**Npm2 (Nucleoplasmin-2), Mus musculus**

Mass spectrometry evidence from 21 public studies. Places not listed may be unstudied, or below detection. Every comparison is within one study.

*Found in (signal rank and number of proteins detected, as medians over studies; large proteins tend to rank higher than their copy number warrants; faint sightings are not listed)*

- oocytes and preimplantation embryos  no. 8 of 2600 (1 study)
- blastocyst  no. 28 of 4200 (5 studies, 12 to 130)
- MII oocytes  no. 34 of 3800 (4 studies, 29 to 64)
- morula  no. 28 of 2400 (4 studies, 23 to 65)
- germinal vesicle oocytes  no. 38 of 3800 (2 studies, 29 to 46)
- late 2-cell embryo  no. 46 of 5200 (2 studies, 34 to 58)
- late 1-cell embryo  no. 47 of 5200 (2 studies, 31 to 63)
- 1-cell embryo  no. 30 of 2000 (2 studies, 25 to 34)
- full-grown oocytes  no. 40 of 3200 (2 studies, 24 to 57)
- 8-cell embryo  no. 34 of 1900 (4 studies, 28 to 74)
- 2-cell embryo  no. 34 of 1800 (2 studies, 31 to 37)
- 4-cell embryo  no. 33 of 1700 (4 studies, 26 to 61)
- metaphase II oocytes  no. 33 of 1600 (1 study)
- oocytes  no. 50 of 2000 (7 studies, 23 to 240)
- mini-oocytes  no. 380 of 6000 (1 study)
- ovary  no. 2300 of 6900 (2 studies, 570 to 3900)

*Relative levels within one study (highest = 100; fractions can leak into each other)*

- 4-cell embryo 100, late 2-cell embryo 89, MII oocytes 83, late 1-cell embryo 83, down to blastocyst 36

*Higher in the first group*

- oocytes isolated from mouse ovaries; postnatal day 5 vs day 2: 27x (n=6)
- oocytes isolated from mouse ovaries; postnatal day 10 vs day 5: 1.8x (n=6)
- oocytes isolated from mouse ovaries; postnatal day 15 vs day 10: 3.1x (n=6)

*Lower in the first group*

- single pre-implantation mouse embryos; mTOR inhibitor (5 days) vs normal E4.5: 2.3x (n=4)
- oocyte-like cells (mini-oocytes) induced in culture from mouse embryonic stem cells vs fully grown oocytes collected from ovaries of mice; 4F mini-oocytes (day 21) vs in vivo fully grown oocytes: 8.2x (n=3)
- oocyte-like cells (mini-oocytes) induced in culture from mouse embryonic stem cells vs fully grown oocytes collected from ovaries of mice; 8F mini-oocytes (day 21) vs in vivo fully grown oocytes: 5.6x (n=3)